## RAB5B RAB5B, member RAS oncogene family, Bos taurus

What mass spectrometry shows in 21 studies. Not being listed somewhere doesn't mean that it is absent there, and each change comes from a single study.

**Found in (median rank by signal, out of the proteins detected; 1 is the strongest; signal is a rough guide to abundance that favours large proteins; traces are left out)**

  8-12 cell embryo  #130 of 1600 (1 study)
  embryo  #170 of 1700 (1 study)
  4-6 cell embryo  #170 of 1600 (1 study)
  blastocyst  #260 of 2000 (1 study)
  vitreous humor  #480 of 1200 (1 study)
  cerebral cortex  #490 of 1200 (1 study)
  anterior pituitary  #940 of 3800 (1 study)
  kidney  #1100 of 5200 (1 study)
  myoblasts  #1100 of 4800 (1 study)
  oocytes  #450 of 700 (2 studies, 330 to 570)
  MDBK cells  #1100 of 3100 (1 study)
  MDBK cells (Bos taurus with Caprine alphaherpesvirus 1)  #1100 of 3100 (1 study)
  rumen epithelium  #1000 of 3000 (1 study)
  submandibular gland  #1100 of 3100 (1 study)
  endometrial epithelial cells  #860 of 1700 (1 study)
  cumulus cells  #1000 of 2100 (1 study)
  arcuate nucleus  #2100 of 4300 (1 study)
  granulosa cells  #2200 of 4100 (1 study)
  testis  #2300 of 4400 (1 study)

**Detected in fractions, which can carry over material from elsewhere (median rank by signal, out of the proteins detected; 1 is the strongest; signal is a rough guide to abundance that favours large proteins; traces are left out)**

  rod outer segments, membranes  #100 of 2900 (1 study)
  vitreous humor, extracellular vesicles  #200 of 970 (1 study)
  heart, mitochondria  #390 of 3500 (1 study)
  lens cortex, insoluble fraction  #240 of 1200 (1 study)
  seminal plasma, extracellular vesicles  #350 of 1800 (1 study)

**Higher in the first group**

  conventional differentiation medium vs undifferentiated myoblasts in myoblast medium [primary bovine myoblast lines derived from skeletal muscle and expanded in culture]: 1.7× (n=2)

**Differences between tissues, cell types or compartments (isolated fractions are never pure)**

  outer cortex region 1 vs outer cortex region 2 [insoluble fraction of lens cortex fiber cells from bovine lenses]: 1.6× lower (n=4)